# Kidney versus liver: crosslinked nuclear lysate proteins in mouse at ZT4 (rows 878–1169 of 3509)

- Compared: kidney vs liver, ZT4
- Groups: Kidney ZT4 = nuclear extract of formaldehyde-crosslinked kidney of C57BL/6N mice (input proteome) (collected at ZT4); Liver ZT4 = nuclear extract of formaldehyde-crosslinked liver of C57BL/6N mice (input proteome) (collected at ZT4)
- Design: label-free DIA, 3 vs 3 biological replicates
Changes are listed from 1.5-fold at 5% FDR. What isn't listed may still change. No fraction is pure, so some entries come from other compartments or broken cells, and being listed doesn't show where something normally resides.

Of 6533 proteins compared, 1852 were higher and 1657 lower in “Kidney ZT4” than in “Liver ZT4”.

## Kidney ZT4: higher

| Gene name | Name | Fold | Replicates agreeing |
| --- | --- | --- | --- |
| Mien1 | Migration and invasion enhancer 1 | 4.8x | 3/3 |
| Idh3b | Isocitrate dehydrogenase | 4.8x | 3/3 |
| Fnbp1l | Formin-binding protein 1-like | 4.8x | 3/3 |
| Pafah1b3 | Platelet-activating factor acetylhydrolase IB subunit alpha1 | 4.8x | 3/3 |
| Synpo | Synaptopodin | 4.8x | 3/3 |
| S100a4 | Protein S100-A4 | 4.7x | 3/3 |
| Tfg | TFG protein | 4.7x | 3/3 |
| Sh3kbp1 | SH3 domain-containing kinase-binding protein 1 | 4.7x | 3/3 |
| Pdzk1 | Na(+)/H(+) exchange regulatory cofactor NHE-RF3 | 4.7x | 3/3 |
| Tango2 | Transport and Golgi organization 2 homolog | 4.7x | 3/3 |
| Ndufb6 | NADH dehydrogenase [ubiquinone] 1 beta subcomplex subunit 6 | 4.7x | 3/3 |
| Igfbp5 | Insulin-like growth factor-binding protein 5 | 4.7x | 3/3 |
| Dnaja4 | DnaJ homolog subfamily A member 4 | 4.7x | 3/3 |
| H2ac21 | Histone H2A type 2-B | 4.6x | 3/3 |
| Art3 | Ecto-ADP-ribosyltransferase 3 | 4.6x | 3/3 |
| Lmtk2 | Serine/threonine-protein kinase LMTK2 | 4.6x | 3/3 |
| Abcg2 | Broad substrate specificity ATP-binding cassette transporter ABCG2 | 4.6x | 3/3 |
| Acad12 | Acyl-Coenzyme A dehydrogenase family, member 12 | 4.6x | 3/3 |
| Trip6 | Thyroid receptor-interacting protein 6 | 4.6x | 3/3 |
| Hsbp1 | Heat shock factor-binding protein 1 | 4.6x | 3/3 |
| Pptc7 | Protein phosphatase PTC7 homolog | 4.5x | 3/3 |
| Ahcyl2 | Putative adenosylhomocysteinase 3 | 4.5x | 3/3 |
| Mxra8 | Matrix remodeling-associated protein 8 | 4.5x | 3/3 |
| Anxa3 | Annexin A3 | 4.5x | 3/3 |
| Bag1 | BAG family molecular chaperone regulator 1 | 4.5x | 3/3 |
| Rpia | Ribose-5-phosphate isomerase | 4.5x | 3/3 |
| Ppa2 | Inorganic pyrophosphatase 2, mitochondrial | 4.5x | 3/3 |
| Idh3a | Isocitrate dehydrogenase [NAD] subunit alpha, mitochondrial | 4.5x | 3/3 |
| Ccdc28a | Isoform of Q8CEI3, Coiled-coil domain containing 28A | 4.5x | 3/3 |
| Cbr3 | Carbonyl reductase [NADPH] 3 | 4.5x | 3/3 |
| Nudt4 | Diphosphoinositol polyphosphate phosphohydrolase 2 | 4.5x | 3/3 |
| Hdgfl3 | Hepatoma-derived growth factor-related protein 3 | 4.5x | 3/3 |
| Mdh1 | Malate dehydrogenase, cytoplasmic | 4.4x | 3/3 |
| Mapre2 | Microtubule-associated protein RP/EB family member 2 | 4.4x | 3/3 |
| Alb | Albumin | 4.4x | 3/3 |
| Ryr1 | Ryanodine receptor 1 | 4.4x | 3/3 |
| Cavin2 | Caveolae-associated protein 2 | 4.4x | 3/3 |
| Snx6 | Sorting nexin-6 | 4.4x | 3/3 |
| Gmfb | Glia maturation factor beta | 4.4x | 3/3 |
| Crk | Adapter molecule crk | 4.4x | 3/3 |
| Cdh13 | Cadherin-13 | 4.4x | 3/3 |
| Pea15 | Astrocytic phosphoprotein PEA-15 | 4.4x | 3/3 |
| Mcam | Cell surface glycoprotein MUC18 | 4.4x | 3/3 |
| Tgfb1i1 | Transforming growth factor beta-1-induced transcript 1 protein | 4.3x | 3/3 |
| Glg1 | Golgi apparatus protein 1 | 4.3x | 3/3 |
| Ikbip | Inhibitor of nuclear factor kappa-B kinase-interacting protein | 4.3x | 3/3 |
| Arhgap18 | Rho GTPase-activating protein 18 | 4.3x | 3/3 |
| Commd6 | COMM domain-containing protein 6 | 4.3x | 3/3 |
| Rala | Ras-related protein Ral-A | 4.3x | 3/3 |
| A1bg | Alpha-1B-glycoprotein | 4.3x | 3/3 |
| Hspa1b | Heat shock 70 kDa protein 1B | 4.3x | 3/3 |
| Clic4 | Chloride intracellular channel protein 4 | 4.3x | 3/3 |
| Atpaf1 | ATP synthase mitochondrial F1 complex assembly factor 1 | 4.2x | 3/3 |
| Igkv10-96 | Immunoglobulin kappa variable 10-96 | 4.2x | 3/3 |
| Naa38 | N-alpha-acetyltransferase 38, NatC auxiliary subunit | 4.2x | 3/3 |
| Lyplal1 | Lysophospholipase-like protein 1 | 4.2x | 3/3 |
| Unc119b | Protein unc-119 homolog B | 4.2x | 3/3 |
| Serpina3k | Serine protease inhibitor A3K | 4.2x | 3/3 |
| Naaa | N-acylethanolamine-hydrolyzing acid amidase | 4.2x | 3/3 |
| Apoa1 | Apolipoprotein A-I | 4.2x | 3/3 |
| Gimap4 | GTPase IMAP family member 4 | 4.2x | 3/3 |
| Sdc2 | Syndecan-2 | 4.2x | 3/3 |
| Dnah9 | Dynein, axonemal, heavy chain 9 | 4.2x | 3/3 |
| Anpep | Aminopeptidase N | 4.2x | 3/3 |
| Arhgap1 | Rho GTPase-activating protein 1 | 4.2x | 3/3 |
| Tmem9b | Transmembrane protein 9B | 4.2x | 3/3 |
| Uros | Uroporphyrinogen-III synthase | 4.2x | 3/3 |
| Lyrm7 | Complex III assembly factor LYRM7 | 4.2x | 3/3 |
| Plekhg3 | Pleckstrin homology domain-containing family G member 3 | 4.1x | 3/3 |
| Lamtor3 | Ragulator complex protein LAMTOR3 | 4.1x | 3/3 |
| Atp6ap2 | Renin receptor | 4.1x | 3/3 |
| Gca | Grancalcin | 4.1x | 3/3 |
| Fkbp9 | Peptidyl-prolyl cis-trans isomerase FKBP9 | 4.1x | 3/3 |
| Gsn | Gelsolin | 4.1x | 3/3 |
| Tax1bp3 | Tax1-binding protein 3 | 4.1x | 3/3 |
| Atp6ap1 | V-type proton ATPase subunit S1 | 4.1x | 3/3 |
| Lamtor4 | Ragulator complex protein LAMTOR4 | 4.1x | 3/3 |
| Bles03 | UPF0696 protein C11orf68 homolog | 4.1x | 3/3 |
| Blvra | Biliverdin reductase A | 4x | 3/3 |
| Lamc1 | Laminin subunit gamma-1 | 4x | 3/3 |
| Hspb1 | Heat shock protein beta-1 | 4x | 3/3 |
| Specc1 | Cytospin-B | 4x | 3/3 |
| Card19 | Caspase recruitment domain-containing protein 19 | 4x | 3/3 |
| Stmn1 | Stathmin | 4x | 3/3 |
| Pck1 | Phosphoenolpyruvate carboxykinase, cytosolic [GTP] | 4x | 3/3 |
| Arl3 | ADP-ribosylation factor-like protein 3 | 4x | 3/3 |
| Prr5 | Proline-rich protein 5 | 4x | 3/3 |
| Rsu1 | Ras suppressor protein 1 | 4x | 3/3 |
| Tpm4 | Tropomyosin alpha-4 chain | 4x | 3/3 |
| Rhoc | Rho-related GTP-binding protein RhoC | 4x | 3/3 |
| Atp1a1 | Sodium/potassium-transporting ATPase subunit alpha-1 | 3.9x | 3/3 |
| Lum | Lumican | 3.9x | 3/3 |
| Ccdc90b | Coiled-coil domain-containing protein 90B, mitochondrial | 3.9x | 3/3 |
| Pde4c | 3',5'-cyclic-AMP phosphodiesterase 4C | 3.9x | 3/3 |
| Rcn3 | Reticulocalbin-3 | 3.9x | 3/3 |
| Myh10 | Myosin-10 | 3.9x | 3/3 |
| Pdcd10 | Programmed cell death protein 10 | 3.9x | 3/3 |
| Rras2 | Ras-related protein R-Ras2 | 3.8x | 3/3 |
| Nptn | Neuroplastin | 3.8x | 3/3 |
| Crocc | Rootletin | 3.8x | 3/3 |
| Arpin | Arpin | 3.8x | 3/3 |
| Ufsp1 | Ufm1-specific protease 1 | 3.8x | 3/3 |
| Cryz | Quinone oxidoreductase | 3.8x | 3/3 |
| Ube2n | Ubiquitin-conjugating enzyme E2 N | 3.8x | 3/3 |
| Pard6b | Partitioning defective 6 homolog beta | 3.8x | 3/3 |
| Crip1 | Cysteine-rich protein 1 | 3.8x | 3/3 |
| Exoc3l2 | Exocyst complex component 3-like 2 | 3.8x | 3/3 |
| Txndc17 | Thioredoxin domain-containing protein 17 | 3.8x | 3/3 |
| Ppp1r9b | Neurabin-2 | 3.8x | 3/3 |

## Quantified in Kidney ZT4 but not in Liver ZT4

| Gene name | Description | Replicates detected |
| --- | --- | --- |
| Stxbp4 | Syntaxin-binding protein 4 | 3/3 |
| Lztfl1 | Leucine zipper transcription factor-like protein 1 | 3/3 |
| Foxo1 | Forkhead box protein O1 | 3/3 |
| Kcnj1 | ATP-sensitive inward rectifier potassium channel 1 | 3/3 |
| Adgrl4 | Adhesion G protein-coupled receptor L4 | 3/3 |
| Myo5a | Unconventional myosin-Va | 3/3 |
| Cyp21 | Steroid 21-hydroxylase | 3/3 |
| Emb | Embigin | 3/3 |
| Srcin1 | SRC kinase signaling inhibitor 1 | 3/3 |
| Cmip | C-Maf-inducing protein | 3/3 |
| Col4a5 | Isoform of Q63ZW6, Collagen, type IV, alpha 5 | 3/3 |
| Loxl1 | Lysyl oxidase homolog 1 | 3/3 |
| Kdf1 | Keratinocyte differentiation factor 1 | 3/3 |
| Adipoq | Adiponectin | 3/3 |
| Ctps2 | CTP synthase 2 | 3/3 |
| Atp1b2 | Sodium/potassium-transporting ATPase subunit beta-2 | 3/3 |
| Slc44a2 | Choline transporter-like protein 2 | 3/3 |
| St14 | Suppressor of tumorigenicity 14 protein homolog | 3/3 |
| St6galnac2 | Alpha-N-acetylgalactosaminide alpha-2,6-sialyltransferase 2 | 3/3 |
| Espn | Espin | 3/3 |
| Gpc3 | Glypican-3 | 3/3 |
| Sftpb | Pulmonary surfactant-associated protein B | 3/3 |
| Galnt3 | Polypeptide N-acetylgalactosaminyltransferase 3 | 3/3 |
| Kazn | Kazrin | 3/3 |
| Scgb1a1 | Uteroglobin | 3/3 |
| Pno1 | RNA-binding protein PNO1 | 3/3 |
| Prkcz | Protein kinase C zeta type | 3/3 |
| Kcnj16 | Inward rectifier potassium channel 16 | 3/3 |
| Gys1 | Glycogen [starch] synthase, muscle | 3/3 |
| Emx2 | Homeobox protein EMX2 | 3/3 |
| Rhof | Rho-related GTP-binding protein RhoF | 3/3 |
| Gykl1 | glycerol kinase | 3/3 |
| Gulp1 | PTB domain-containing engulfment adapter protein 1 | 3/3 |
| Tanc2 | Protein TANC2 | 3/3 |
| Plscr2 | Phospholipid scramblase 2 | 3/3 |
| Igf1r | Insulin-like growth factor 1 receptor | 3/3 |
| Tmem72 | Transmembrane protein 72 | 3/3 |
| Clec14a | C-type lectin domain family 14 member A | 3/3 |
| Urm1 | Ubiquitin-related modifier 1 | 3/3 |
| Cwh43 | PGAP2-interacting protein | 3/3 |
| Tspan33 | Tetraspanin-33 | 3/3 |
| Afap1 | Actin filament-associated protein 1 | 3/3 |
| Ift140 | Intraflagellar transport protein 140 homolog | 3/3 |
| Ace | Angiotensin-converting enzyme | 3/3 |
| Cyth3 | Cytohesin-3 | 3/3 |
| Dusp9 | Dual specificity protein phosphatase | 3/3 |
| Eogt | EGF domain-specific O-linked N-acetylglucosamine transferase | 3/3 |
| Evc | EvC complex member EVC | 3/3 |
| Rbm38 | RNA-binding protein 38 | 3/3 |
| Ugt8 | 2-hydroxyacylsphingosine 1-beta-galactosyltransferase | 3/3 |
| Akap7 | A-kinase anchor protein 7 isoform gamma | 3/3 |
| Sorl1 | Sortilin-related receptor | 3/3 |
| Ccdc160 | Coiled-coil domain-containing protein 160 | 3/3 |
| Entpd2 | Ectonucleoside triphosphate diphosphohydrolase 2 | 3/3 |
| Triap1 | TP53-regulated inhibitor of apoptosis 1 | 3/3 |
| Scel | Sciellin | 3/3 |
| Sema6a | Semaphorin-6A | 3/3 |
| Adcy6 | Adenylate cyclase type 6 | 3/3 |
| Fbln7 | Fibulin-7 | 3/3 |
| Tmigd1 | Transmembrane and immunoglobulin domain-containing protein 1 | 3/3 |
| Tyms | Thymidylate synthase | 3/3 |
| Cndp1 | Beta-Ala-His dipeptidase | 3/3 |
| Upk1a | Uroplakin-1a | 3/3 |
| Ifi30 | Gamma-interferon-inducible lysosomal thiol reductase | 3/3 |
| Ap3s2 | AP-3 complex subunit sigma-2 | 3/3 |
| Cd14 | Monocyte differentiation antigen CD14 | 3/3 |
| Cyfip2 | Cytoplasmic FMR1-interacting protein 2 | 3/3 |
| Adprs | ADP-ribosylhydrolase ARH3 | 3/3 |
| Rgcc | Regulator of cell cycle RGCC | 3/3 |
| Nat8f5 | Probable N-acetyltransferase family 8 member 5 | 3/3 |
| Plgrkt | Plasminogen receptor (KT) | 3/3 |
| Pbx1 | Pre-B-cell leukemia transcription factor 1 | 3/3 |
| Hoxa9/Hoxd10/Hoxc10/… | Homeobox protein Hox-A9 | 3/3 |
| Ggps1 | Geranylgeranyl pyrophosphate synthase | 3/3 |
| Cracdl | Capping protein inhibiting regulator of actin like | 3/3 |

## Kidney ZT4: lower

| Gene name | Protein | Fold | Replicates agreeing |
| --- | --- | --- | --- |
| Acsm1 | Acyl-coenzyme A synthetase ACSM1, mitochondrial | 4.5x | 3/3 |
| Taok3 | Serine/threonine-protein kinase TAO3 | 4.5x | 3/3 |
| Hadha | Trifunctional enzyme subunit alpha, mitochondrial | 4.5x | 3/3 |
| Rrp15 | RRP15-like protein | 4.4x | 3/3 |
| Hkdc1 | Hexokinase HKDC1 | 4.4x | 3/3 |
| Sec24d | Sec24 related gene family, member D (S. cerevisiae) | 4.4x | 2/2 |
| Ei24 | Etoposide-induced protein 2.4 | 4.4x | 3/3 |
| Slc25a15 | Mitochondrial ornithine transporter 1 | 4.3x | 3/3 |
| Shfl | Shiftless antiviral inhibitor of ribosomal frameshifting protein homolog | 4.3x | 3/3 |
| Dcaf11 | DDB1- and CUL4-associated factor 11 | 4.3x | 3/3 |
| Tpp2 | Tripeptidyl-peptidase 2 | 4.3x | 3/3 |
| Sec24a | Protein transport protein Sec24A | 4.3x | 3/3 |
| Proser2 | Proline and serine-rich protein 2 | 4.3x | 3/3 |
| Vars1 | Valine--tRNA ligase | 4.3x | 3/3 |
| Ddx51 | ATP-dependent RNA helicase DDX51 | 4.3x | 2/2 |
| Tbl2 | Transducin beta-like protein 2 | 4.3x | 3/3 |
| Ugt1a6 | UDP-glucuronosyltransferase 1A6 | 4.3x | 3/3 |
| Dcaf13 | DDB1- and CUL4-associated factor 13 | 4.2x | 2/2 |
| Q5EBG8 | Uncharacterized protein C1orf50 homolog | 4.2x | 3/3 |
| Cntnap4 | Contactin-associated protein-like 4 | 4.2x | 3/3 |
| Por | NADPH--cytochrome P450 reductase | 4.2x | 3/3 |
| Sptbn2 | Spectrin beta chain | 4.2x | 3/3 |
| Nr3c1 | Glucocorticoid receptor | 4.1x | 3/3 |
| Hacd3 | Very-long-chain (3R)-3-hydroxyacyl-CoA dehydratase 3 | 4.1x | 3/3 |
| Ldlr | Low-density lipoprotein receptor | 4.1x | 3/3 |
| Faah | Fatty-acid amide hydrolase 1 | 4.1x | 3/3 |
| Anxa6 | Annexin A6 | 4x | 3/3 |
| Acat2 | Acetyl-CoA acetyltransferase, cytosolic | 4x | 3/3 |
| Gsdmd | Gasdermin-D | 4x | 3/3 |
| Shmt1 | Serine hydroxymethyltransferase, cytosolic | 4x | 3/3 |
| Myo1b | Unconventional myosin-Ib | 4x | 3/3 |
| Pex11g | Peroxisomal membrane protein 11C | 4x | 3/3 |
| Golim4 | Golgi integral membrane protein 4 | 4x | 3/3 |
| Zc3hav1 | Zinc finger CCCH-type antiviral protein 1 | 4x | 3/3 |
| Nr1d1 | Nuclear receptor subfamily 1 group D member 1 | 4x | 2/2 |
| Cstf3 | Cleavage stimulation factor subunit 3 | 4x | 3/3 |
| Rps27l | Small ribosomal subunit protein eS27-like | 4x | 3/3 |
| Dpyd | Dihydropyrimidine dehydrogenase [NADP(+)] | 3.9x | 3/3 |
| Nsdhl | Sterol-4-alpha-carboxylate 3-dehydrogenase, decarboxylating | 3.9x | 3/3 |
| Sigmar1 | Sigma non-opioid intracellular receptor 1 | 3.9x | 2/2 |
| Nop58 | Nucleolar protein 58 | 3.9x | 3/3 |
| Rpn1 | Dolichyl-diphosphooligosaccharide--protein glycosyltransferase subunit 1 | 3.9x | 3/3 |
| Psmb8 | Proteasome subunit beta type-8 | 3.9x | 2/2 |
| Coq8a | Atypical kinase COQ8A, mitochondrial | 3.9x | 3/3 |
| Bop1 | Ribosome biogenesis protein BOP1 | 3.8x | 3/3 |
| Mtss1 | Protein MTSS 1 | 3.8x | 3/3 |
| Inmt | Indolethylamine N-methyltransferase | 3.8x | 3/3 |
| Micu1 | Calcium uptake protein 1, mitochondrial | 3.8x | 3/3 |
| Akr1c14 | 3-alpha-hydroxysteroid dehydrogenase type 1 | 3.8x | 3/3 |
| Ssr1 | Translocon-associated protein subunit alpha | 3.8x | 3/3 |
| Dnajc22 | DnaJ homolog subfamily C member 22 | 3.8x | 3/3 |
| Parp12 | Protein mono-ADP-ribosyltransferase PARP12 | 3.8x | 2/2 |
| Padi2 | Protein-arginine deiminase type-2 | 3.8x | 3/3 |
| Nfix | Nuclear factor 1 X-type | 3.8x | 3/3 |
| Bms1 | BMS1 homolog, ribosome assembly protein (Yeast) | 3.8x | 3/3 |
| Nop56 | Nucleolar protein 56 | 3.8x | 3/3 |
| Akap1 | A-kinase anchor protein 1, mitochondrial | 3.8x | 3/3 |
| Adcy8 | Adenylate cyclase type 8 | 3.8x | 2/2 |
| Nat10 | RNA cytidine acetyltransferase | 3.7x | 2/2 |
| Phka2 | Phosphorylase b kinase regulatory subunit alpha, liver isoform | 3.7x | 3/3 |
| Acp5 | Tartrate-resistant acid phosphatase type 5 | 3.7x | 3/3 |
| Ufl1 | E3 UFM1-protein ligase 1 | 3.7x | 3/3 |
| Rbm19 | Probable RNA-binding protein 19 | 3.7x | 3/3 |
| Atad2 | ATPase family AAA domain-containing protein 2 | 3.7x | 2/2 |
| Tst | Thiosulfate sulfurtransferase | 3.7x | 3/3 |
| Setdb1 | Histone-lysine N-methyltransferase SETDB1 | 3.7x | 3/3 |
| Hsd3b3 | 3 beta-hydroxysteroid dehydrogenase/Delta 5-->4-isomerase type 3 | 3.7x | 3/3 |
| Mlxipl | Carbohydrate-responsive element-binding protein | 3.7x | 3/3 |
| Als2 | Alsin | 3.7x | 2/2 |
| Atl3 | Atlastin-3 | 3.7x | 3/3 |
| Als2cl | ALS2 C-terminal-like protein | 3.7x | 2/2 |
| Ddx21 | Nucleolar RNA helicase 2 | 3.7x | 3/3 |
| Tecr | Very-long-chain enoyl-CoA reductase | 3.6x | 3/3 |
| Septin10 | Septin-10 | 3.6x | 3/3 |
| Stab1 | Stabilin-1 | 3.6x | 3/3 |
| Raph1 | Ras association (RalGDS/AF-6) and pleckstrin homology domains 1 | 3.6x | 3/3 |
| Tor1aip2 | Torsin-1A-interacting protein 2 | 3.6x | 3/3 |
| Timmdc1 | Complex I assembly factor TIMMDC1, mitochondrial | 3.6x | 3/3 |
| Mib1 | E3 ubiquitin-protein ligase MIB1 | 3.6x | 3/3 |
| Pwp2 | Periodic tryptophan protein 2 homolog | 3.6x | 2/2 |
| Ddost | Dolichyl-diphosphooligosaccharide--protein glycosyltransferase 48 kDa subunit | 3.6x | 3/3 |
| Akr1c19 | Aldo-keto reductase family 1, member C19 | 3.6x | 3/3 |
| Prg2 | Bone marrow proteoglycan | 3.6x | 2/2 |
| Etfdh | Electron transfer flavoprotein-ubiquinone oxidoreductase, mitochondrial | 3.6x | 3/3 |
| A1cf | APOBEC1 complementation factor | 3.6x | 3/3 |
| Fhip2a | FHF complex subunit HOOK interacting protein 2A | 3.6x | 3/3 |
| Gtpbp4 | GTP-binding protein 4 | 3.5x | 3/3 |
| Pdcd4 | Programmed cell death protein 4 | 3.5x | 3/3 |
| Dlc1 | Rho GTPase-activating protein 7 | 3.5x | 2/2 |
| Srpra | Signal recognition particle receptor subunit alpha | 3.5x | 3/3 |
| Tap2 | Antigen peptide transporter 2 | 3.5x | 3/3 |
| Pcdh18 | Protocadherin 18 | 3.5x | 3/3 |
| Rsl1d1 | Ribosomal L1 domain-containing protein 1 | 3.5x | 3/3 |
| Tjp3 | Tight junction protein ZO-3 | 3.5x | 3/3 |
| Ifi47 | GTP-binding protein | 3.5x | 3/3 |
| Nol8 | Nucleolar protein 8 | 3.5x | 3/3 |
| Nfib | Nuclear factor 1 B-type | 3.4x | 3/3 |
| Tut7 | Terminal uridylyltransferase 7 | 3.4x | 3/3 |
| Selenoo | Protein adenylyltransferase SelO, mitochondrial | 3.4x | 3/3 |
| Mtarc2 | Mitochondrial amidoxime reducing component 2 | 3.4x | 3/3 |
| Tcf25 | Ribosome quality control complex subunit TCF25 | 3.4x | 3/3 |
| Uba7 | Ubiquitin-like modifier-activating enzyme 7 | 3.4x | 2/2 |
| Pctp | Phosphatidylcholine transfer protein | 3.4x | 3/3 |
| Heatr1 | HEAT repeat-containing protein 1 | 3.4x | 3/3 |
| Acaa1a | 3-ketoacyl-CoA thiolase A, peroxisomal | 3.4x | 3/3 |
| Ncoa4 | Nuclear receptor coactivator 4 | 3.4x | 2/2 |
| Mbl2 | Mannose-binding protein C | 3.4x | 3/3 |
| Stim1 | Stromal interaction molecule 1 | 3.4x | 3/3 |